Homo sapiens A0A087WSV8 – Nucleobindin 2, isoform CRA_b

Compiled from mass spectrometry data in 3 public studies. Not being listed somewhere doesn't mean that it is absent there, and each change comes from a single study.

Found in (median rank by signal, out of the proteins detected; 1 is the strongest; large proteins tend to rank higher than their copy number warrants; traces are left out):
  CHME3 cells; no. 1600 of 3800 (1 study)

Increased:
  E326K GCase overexpression vs empty vector [human Flp-In T-REx HEK293 cells inducibly expressing V5-FLAG-tagged GCase or empty vector]: 1.5x (n=2)
  heat shock (1 h recovery) vs mock shock [NP-40-soluble proteins of human K562 cells]: 1.4x (n=3)